## arginase (GLYMA_03G028000), Glycine max [A0A368UIC9]

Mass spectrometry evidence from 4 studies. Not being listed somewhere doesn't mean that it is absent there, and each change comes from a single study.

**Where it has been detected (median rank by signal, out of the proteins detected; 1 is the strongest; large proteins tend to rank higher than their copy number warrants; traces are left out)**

- root — no. 120 of 5500 (1 study)
- leaf — no. 290 of 4000 (2 studies, 280 to 300)
- leaf (Glycine max with Tetranychus urticae) — no. 460 of 840 (1 study)
- radicle — no. 890 of 3100 (1 study)

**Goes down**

- Tetranychus urticae infestation (21 days) vs not infested [leaves of soybean plants (Glycine max)]: 4.4× (n=3)